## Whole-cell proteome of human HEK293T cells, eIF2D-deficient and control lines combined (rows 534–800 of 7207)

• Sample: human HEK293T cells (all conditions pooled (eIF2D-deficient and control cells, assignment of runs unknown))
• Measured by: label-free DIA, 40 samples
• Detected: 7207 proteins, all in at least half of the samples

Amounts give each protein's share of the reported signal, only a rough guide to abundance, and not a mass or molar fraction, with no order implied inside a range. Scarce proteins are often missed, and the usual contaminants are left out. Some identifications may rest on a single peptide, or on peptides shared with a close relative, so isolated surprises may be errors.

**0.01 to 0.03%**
• ABCE1, ATP-binding cassette sub-family E member 1
• ABCF1, ATP-binding cassette sub-family F member 1
• ACADM, Medium-chain specific acyl-CoA dehydrogenase, mitochondrial
• ACAT1, Acetyl-CoA acetyltransferase, mitochondrial
• ACOT7, Cytosolic acyl coenzyme A thioester hydrolase
• ACTL6A, Actin-like protein 6A
• ACTR3, Actin-related protein 3
• AIMP1, Aminoacyl tRNA synthase complex-interacting multifunctional protein 1
• AIP, AH receptor-interacting protein
• ALDH1B1, Aldehyde dehydrogenase X, mitochondrial
• ALDH9A1, 4-trimethylaminobutyraldehyde dehydrogenase
• ANP32B, Acidic leucine-rich nuclear phosphoprotein 32 family member B
• ANP32E, Acidic leucine-rich nuclear phosphoprotein 32 family member E
• APMAP, Adipocyte plasma membrane-associated protein
• ARCN1, Coatomer subunit delta
• ARL1, ADP-ribosylation factor-like protein 1
• ARPC2, Actin-related protein 2/3 complex subunit 2
• ATAD3B/ATAD3A, ATPase family AAA domain-containing protein 3B
• ATP5MK, ATP synthase F(0) complex subunit k, mitochondrial
• ATP5PB, ATP synthase peripheral stalk subunit b, mitochondrial
• BANF1, Barrier-to-autointegration factor
• BCLAF1/THRAP3, Bcl-2-associated transcription factor 1
• BLMH, Bleomycin hydrolase
• BOP1, Ribosome biogenesis protein BOP1
• BRIX1, Ribosome biogenesis protein BRX1 homolog
• BZW1, eIF5-mimic protein 2
• C11orf98, Uncharacterized protein C11orf98
• CALM1/CALM2/CALM3, Calmodulin-1
• CALU, Calumenin
• CAPRIN1, Caprin-1
• CBX5/CBX3, Chromobox protein homolog 5
• CDC123, Translation initiation factor eIF2 assembly protein
• CHD1L, Chromodomain-helicase-DNA-binding protein 1-like
• CLIC1, Chloride intracellular channel protein 1
• COIL, Coilin
• COPB1, Coatomer subunit beta
• COPZ1, Coatomer subunit zeta-1
• COX7A2, Cytochrome c oxidase subunit 7A2, mitochondrial
• CPNE3, Copine-3
• CPOX, Oxygen-dependent coproporphyrinogen-III oxidase, mitochondrial
• CPSF6, Cleavage and polyadenylation specificity factor subunit 6
• CSDE1, Cold shock domain-containing protein E1
• CSNK1D/CSNK1E, Casein kinase I isoform delta
• CTSD, Cathepsin D
• DDX1, ATP-dependent RNA helicase DDX1
• DDX10, Probable ATP-dependent RNA helicase DDX10
• DDX6, Probable ATP-dependent RNA helicase DDX6
• DIABLO, Diablo IAP-binding mitochondrial protein
• DKC1, H/ACA ribonucleoprotein complex subunit DKC1
• DLAT, Dihydrolipoyllysine-residue acetyltransferase component of pyruvate dehydrogenase complex, mitochondrial
• DLD, Dihydrolipoyl dehydrogenase, mitochondrial
• DYNC1H1, Cytoplasmic dynein 1 heavy chain 1
• ECH1, Delta(3,5)-Delta(2,4)-dienoyl-CoA isomerase, mitochondrial
• EEF1E1, Eukaryotic translation elongation factor 1 epsilon-1
• EIF2S1, Eukaryotic translation initiation factor 2 subunit 1
• EIF2S3, Eukaryotic translation initiation factor 2 subunit 3
• EIF3D, Eukaryotic translation initiation factor 3 subunit D
• EIF3G, Eukaryotic translation initiation factor 3 subunit G
• EIF3I, Eukaryotic translation initiation factor 3 subunit I
• EIF3L, Eukaryotic translation initiation factor 3 subunit L
• EIF3M, Eukaryotic translation initiation factor 3 subunit M
• EIF4B, Eukaryotic translation initiation factor 4B
• EIF4G1, Eukaryotic translation initiation factor 4 gamma 1
• EIF4G2, Eukaryotic translation initiation factor 4 gamma 2
• ELAC2, Zinc phosphodiesterase ELAC protein 2
• EMD, Emerin
• ENSA/ARPP19, Alpha-endosulfine
• ESYT1, Extended synaptotagmin-1
• FAF2, FAS-associated factor 2
• FEN1, Flap endonuclease 1
• FH, Fumarate hydratase, mitochondrial
• FLNB/FLNA/FLNC, Filamin-B
• GARS1, Glycine--tRNA ligase
• GCN1, Stalled ribosome sensor GCN1
• GET3, ATPase GET3
• GFM1, Elongation factor G, mitochondrial
• GLUD1, Glutamate dehydrogenase 1, mitochondrial
• GMPS, GMP synthase [glutamine-hydrolyzing]
• GPS1, COP9 signalosome complex subunit 1
• GPX1, Glutathione peroxidase 1
• GRPEL1, GrpE protein homolog 1, mitochondrial
• GSTK1, Glutathione S-transferase kappa 1
• GTF2I, General transcription factor II-I
• GTPBP4, GTP-binding protein 4
• H1-10, Histone H1.10
• HADH, Hydroxyacyl-coenzyme A dehydrogenase, mitochondrial
• HADHB, Trifunctional enzyme subunit beta, mitochondrial
• HAT1, Histone acetyltransferase type B catalytic subunit
• HDLBP, Vigilin
• HLA-A/HLA-C, HLA class I histocompatibility antigen, A alpha chain
• HMGB1, High mobility group protein B1
• HNRNPF, Heterogeneous nuclear ribonucleoprotein F
• HNRNPH3, Heterogeneous nuclear ribonucleoprotein H3
• HSD17B10, 3-hydroxyacyl-CoA dehydrogenase type-2
• HSD17B4, Peroxisomal multifunctional enzyme type 2
• IARS2, Isoleucine--tRNA ligase, mitochondrial
• IDH1/IDH2, Isocitrate dehydrogenase [NADP] cytoplasmic
• IDH3A, Isocitrate dehydrogenase [NAD] subunit alpha, mitochondrial
• IQGAP1, Ras GTPase-activating-like protein IQGAP1
• IRS4, Insulin receptor substrate 4
• JPT1, Jupiter microtubule associated homolog 1
• KARS1, Lysine--tRNA ligase
• KCTD12, BTB/POZ domain-containing protein KCTD12
• KMT2A, Histone-lysine N-methyltransferase 2A
• LAMTOR3, Ragulator complex protein LAMTOR3
• LARS1, Leucine--tRNA ligase, cytoplasmic
• LBR, Delta(14)-sterol reductase LBR
• LMAN2, Vesicular integral-membrane protein VIP36
• LMNA/LMNB1/LMNB2, Prelamin-A/C
• LMNB2, Lamin-B2
• LRRC47, Leucine-rich repeat-containing protein 47
• LTA4H, Leukotriene A-4 hydrolase
• LYPLAL1, Lysophospholipase-like protein 1
• MACROH2A2, Core histone macro-H2A.2
• MAD2L1, Mitotic spindle assembly checkpoint protein MAD2A
• MANF, Mesencephalic astrocyte-derived neurotrophic factor
• MARCKS, Myristoylated alanine-rich C-kinase substrate
• MCM3, DNA replication licensing factor MCM3
• MCM6, DNA replication licensing factor MCM6
• MCM7, DNA replication licensing factor MCM7
• MFF, Mitochondrial fission factor
• MIA3, Transport and Golgi organization protein 1 homolog
• MOB1A, MOB kinase activator 1A
• MRPS22, Small ribosomal subunit protein mS22
• MRPS28, Small ribosomal subunit protein bS1m
• MRPS7, Small ribosomal subunit protein uS7m
• MTCH2, Mitochondrial carrier homolog 2
• MTDH, Protein LYRIC
• NAA15, N-alpha-acetyltransferase 15, NatA auxiliary subunit
• NAA16/NAA15, N-alpha-acetyltransferase 16, NatA auxiliary subunit
• NAPA, Alpha-soluble NSF attachment protein
• NARS1, Asparagine--tRNA ligase, cytoplasmic
• NASP, Nuclear autoantigenic sperm protein
• NAT10, RNA cytidine acetyltransferase
• NAV2, Neuron navigator 2
• NDUFA5, NADH dehydrogenase [ubiquinone] 1 alpha subcomplex subunit 5
• NDUFS2, NADH dehydrogenase [ubiquinone] iron-sulfur protein 2, mitochondrial
• NDUFS7, NADH dehydrogenase [ubiquinone] iron-sulfur protein 7, mitochondrial
• NEDD8, Ubiquitin-like protein NEDD8
• NOC2L, Nucleolar complex protein 2 homolog
• NSDHL, Sterol-4-alpha-carboxylate 3-dehydrogenase, decarboxylating
• NSF, Vesicle-fusing ATPase
• NSUN2, RNA cytosine C(5)-methyltransferase NSUN2
• NUDT5, ADP-sugar pyrophosphatase
• NUP205, Nuclear pore complex protein Nup205
• NUP210, Nuclear pore membrane glycoprotein 210
• OLA1, Obg-like ATPase 1
• OSTC, Oligosaccharyltransferase complex subunit OSTC
• OTUB1, Ubiquitin thioesterase OTUB1
• PDCD6, Programmed cell death protein 6
• PFAS, Phosphoribosylformylglycinamidine synthase
• PFDN1, Prefoldin subunit 1
• PFDN2, Prefoldin subunit 2
• PGLS, 6-phosphogluconolactonase
• PGRMC2, Membrane-associated progesterone receptor component 2
• PITPNB, Phosphatidylinositol transfer protein beta isoform
• PPA2, Inorganic pyrophosphatase 2, mitochondrial
• PPIH, Peptidyl-prolyl cis-trans isomerase H
• PPIL1, Peptidyl-prolyl cis-trans isomerase-like 1
• PPM1G, Protein phosphatase 1G
• PPP1CA, Serine/threonine-protein phosphatase PP1-alpha catalytic subunit
• PPP2R5D, Serine/threonine-protein phosphatase 2A 56 kDa regulatory subunit delta isoform
• PRDX4, Peroxiredoxin-4
• PRMT5, Protein arginine N-methyltransferase 5
• PRPF6, Pre-mRNA-processing factor 6
• PSMA2, Proteasome subunit alpha type-2
• PSMA4, Proteasome subunit alpha type-4
• PSMB6, Proteasome subunit beta type-6
• PSMC2, 26S proteasome regulatory subunit 7
• PSMC3, 26S proteasome regulatory subunit 6A
• PSMD12, 26S proteasome non-ATPase regulatory subunit 12
• PSMD3, 26S proteasome non-ATPase regulatory subunit 3
• PSMD6, 26S proteasome non-ATPase regulatory subunit 6
• PSMD8, 26S proteasome non-ATPase regulatory subunit 8
• PSME1, Proteasome activator complex subunit 1
• PSMF1, Proteasome inhibitor PI31 subunit
• PTPA, Serine/threonine-protein phosphatase 2A activator
• PYCR1/PYCR2, Pyrroline-5-carboxylate reductase 1, mitochondrial
• PYCR2, Pyrroline-5-carboxylate reductase 2
• QARS1, Glutamine--tRNA ligase
• RAB11A/RAB11B, Ras-related protein Rab-11A
• RAB1A/RAB1B, Ras-related protein Rab-1A
• RAB2A/RAB2B, Ras-related protein Rab-2A
• RAB35, Ras-related protein Rab-35
• RAB6A/RAB6B, Ras-related protein Rab-6A
• RAD23B, UV excision repair protein RAD23 homolog B
• RALY, RNA-binding protein Raly
• RAP1B/RAP1A, Ras-related protein Rap-1b
• RBM39, RNA-binding protein 39
• RCC2, Protein RCC2
• RHEB, GTP-binding protein Rheb
• RNH1, Ribonuclease inhibitor
• RPA3, Replication protein A 14 kDa subunit
• RPL3, Large ribosomal subunit protein uL3
• RPL31, Large ribosomal subunit protein eL31
• RPL7L1, Ribosomal protein uL30-like
• RPL8, Large ribosomal subunit protein uL2
• RPS20, Small ribosomal subunit protein uS10
• RPS21, Small ribosomal subunit protein eS21
• RPS24, Small ribosomal subunit protein eS24
• RPS3A, Small ribosomal subunit protein eS1
• RRM2, Ribonucleoside-diphosphate reductase subunit M2
• RRP1, Ribosomal RNA processing protein 1 homolog A
• RRP12, RRP12-like protein
• RRP15, RRP15-like protein
• RRS1, Ribosome biogenesis regulatory protein homolog
• RTCB, RNA-splicing ligase RtcB homolog
• SAR1A/SAR1B, Small COPII coat GTPase SAR1A
• SARS1, Serine--tRNA ligase, cytoplasmic
• SCAF4/SCAF8, SR-related and CTD-associated factor 4
• SDHA, Succinate dehydrogenase [ubiquinone] flavoprotein subunit, mitochondrial
• SEC11A, Signal peptidase complex catalytic subunit SEC11A
• SEC22B, Vesicle-trafficking protein SEC22b
• SEC23A/SEC23B, Protein transport protein Sec23A
• SEC61B, Protein transport protein Sec61 subunit beta
• SF3A3, Splicing factor 3A subunit 3
• SF3B6, Splicing factor 3B subunit 6
• SFXN3, Sideroflexin-3
• SHMT1/SHMT2, Serine hydroxymethyltransferase, cytosolic
• SLC25A12, Electrogenic aspartate/glutamate antiporter SLC25A12, mitochondrial
• SLC25A6, ADP/ATP translocase 3
• SLIRP, SRA stem-loop-interacting RNA-binding protein, mitochondrial
• SMC3, Structural maintenance of chromosomes protein 3
• SNRNP40, U5 small nuclear ribonucleoprotein 40 kDa protein
• SNX2/SNX1, Sorting nexin-2
• SRSF10/SRSF12, Serine/arginine-rich splicing factor 10
• SRSF11, Serine/arginine-rich splicing factor 11
• SSR1, Translocon-associated protein subunit alpha
• SSR3, Translocon-associated protein subunit gamma
• STT3A, Dolichyl-diphosphooligosaccharide--protein glycosyltransferase subunit STT3A
• SUGT1, Protein SGT1 homolog
• TARS3/TARS1, Threonine--tRNA ligase 2, cytoplasmic
• TBL3, Transducin beta-like protein 3
• TEX10, Testis-expressed protein 10
• TIA1/TIAL1, Cytotoxic granule associated RNA binding protein TIA1
• TIMM8A, Mitochondrial import inner membrane translocase subunit Tim8 A
• TIMM9, Mitochondrial import inner membrane translocase subunit Tim9
• TJP2, Tight junction protein 2
• TLN1, Talin-1
• TMEM33, Transmembrane protein 33
• TMX1, Thioredoxin-related transmembrane protein 1
• TOP1, DNA topoisomerase 1
• TOP2B, DNA topoisomerase 2-beta
• TPR, Nucleoprotein TPR
• TPT1, Translationally-controlled tumor protein
• TRMT10C, tRNA methyltransferase 10 homolog C
• TRMT112, Multifunctional methyltransferase subunit TRM112-like protein
• TSR1, Pre-rRNA-processing protein TSR1 homolog
• TTLL12, Tubulin--tyrosine ligase-like protein 12
• TUBAL3/TUBA4A/TUBA1C, Tubulin alpha chain-like 3
• TUBG1, Tubulin gamma-1 chain
• TXNDC12, Thioredoxin domain-containing protein 12
• TXNDC17, Thioredoxin domain-containing protein 17
• TXNDC5, Thioredoxin domain-containing protein 5
• UBA2, SUMO-activating enzyme subunit 2
• UBE2C, Ubiquitin-conjugating enzyme E2 C
• UBE2K, Ubiquitin-conjugating enzyme E2 K
• UBQLN4/UBQLN1, Ubiquilin-4
• UFM1, Ubiquitin-fold modifier 1
• UPF1, Regulator of nonsense transcripts 1
• VAPB/VAPA, Vesicle-associated membrane protein-associated protein B/C
• WARS1, Tryptophan--tRNA ligase, cytoplasmic
• WDR12, Ribosome biogenesis protein WDR12
• WDR26, WD repeat-containing protein 26
• WDR36, WD repeat-containing protein 36
• XPO1, Exportin-1
• YWHAH, 14-3-3 protein eta